Transmembrane and ubiquitin like domain containing 1 (TMUB1) in Chlorocebus sabaeus

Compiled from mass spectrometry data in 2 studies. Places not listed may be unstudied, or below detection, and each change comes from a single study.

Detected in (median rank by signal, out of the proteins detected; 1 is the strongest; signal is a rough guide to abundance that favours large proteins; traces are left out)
• COS-7 cells: no. 2500 of 7900 (1 study)
• Vero E6 cells: no. 2200 of 4000 (1 study)
• Vero E6 cells (Chlorocebus sabaeus with Severe acute respiratory syndrome coronavirus 2): no. 2400 of 4300 (1 study)